# PE P-38:5

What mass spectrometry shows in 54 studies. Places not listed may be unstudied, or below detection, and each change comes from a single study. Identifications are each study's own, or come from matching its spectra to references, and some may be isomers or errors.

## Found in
  blood plasma (Homo sapiens): 11 studies
  blood serum (Homo sapiens): 4 studies
  subcutaneous adipose tissue (Homo sapiens): 3 studies
  retina (Mus musculus): 3 studies
  sciatic nerve (Mus musculus): 3 studies
  visceral adipose tissue (Homo sapiens): 2 studies
  Huh-7 Lok cells (Homo sapiens): 2 studies
  blood plasma (Mus musculus): 2 studies
  kidney (Mus musculus): 2 studies
  liver (Mus musculus): 2 studies
  blood serum (Mus musculus): 2 studies
  blood plasma (Rattus norvegicus): 2 studies
  colon (Rattus norvegicus): 2 studies
  eggs (Aedes albopictus): 1 study
  MDA-MB-468 cells (Homo sapiens): 1 study
  SKOV3IP1 cells (Homo sapiens): 1 study
  adipocytes (Homo sapiens): 1 study
  Huh7 cells (Homo sapiens): 1 study
  vitreous humor (Homo sapiens): 1 study
  GSC 8-11 cells (Homo sapiens): 1 study
  pancreatic cyst fluid (Homo sapiens): 1 study
  skeletal muscle (Homo sapiens): 1 study
  muscle (Homo sapiens): 1 study
  liver (Homo sapiens): 1 study
  BT-549 cells (Homo sapiens): 1 study
  prostate (Homo sapiens): 1 study
  22Rv1 cells (Homo sapiens): 1 study
  umbilical cord blood plasma (Homo sapiens): 1 study
  cord blood plasma (Homo sapiens): 1 study
  feces (Homo sapiens): 1 study
  thyroid (Homo sapiens): 1 study
  frontal cortex (Homo sapiens): 1 study
  dorsal root ganglion (Mus musculus): 1 study
  skeletal muscle (Mus musculus): 1 study
  entorhinal cortex (Mus musculus): 1 study
  primary visual cortex (Mus musculus): 1 study
  cortical neurons (Mus musculus): 1 study
  cerebral cortex (Mus musculus): 1 study
  feces (Mus musculus): 1 study
  CD8+ T cells (Mus musculus): 1 study
  supraspinatus muscle (Rattus norvegicus): 1 study
  distal colon (Rattus norvegicus): 1 study
  intestinal neoplasm (Rattus norvegicus): 1 study
  hippocampus (Rattus norvegicus): 1 study
  cortex (Rattus norvegicus): 1 study
  hypothalamus (Rattus norvegicus): 1 study
  gastrocnemius muscle (Rattus norvegicus): 1 study
  skeletal muscle (vastus lateralis) (Rattus norvegicus): 1 study
  heart (Rattus norvegicus): 1 study
  kidney (Rattus norvegicus): 1 study
  adrenal gland (Rattus norvegicus): 1 study
  spleen (Rattus norvegicus): 1 study
  ovary (Rattus norvegicus): 1 study
  lung (Rattus norvegicus): 1 study
  small intestine (Rattus norvegicus): 1 study
  liver (Rattus norvegicus): 1 study
  brown adipose tissue (Rattus norvegicus): 1 study
  white adipose tissue (Rattus norvegicus): 1 study
  vena cava (Rattus norvegicus): 1 study

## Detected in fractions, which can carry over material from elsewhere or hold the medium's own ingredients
  blood plasma, HDL (Homo sapiens): 1 study
  HT-29 cells, culture medium (Homo sapiens): 1 study
  Caco-2 cells, culture medium (Homo sapiens): 1 study
  frontal cortex, extracellular vesicles (Homo sapiens): 1 study
  gastrocnemius muscle, mitochondria (Rattus norvegicus): 1 study

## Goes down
  blood plasma of mice | db/db diabetic vs db/m control | 1.6x (n=5)

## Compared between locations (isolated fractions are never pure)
  Homo sapiens | cord blood vs first trimester maternal plasma | 1.9x lower (n=44)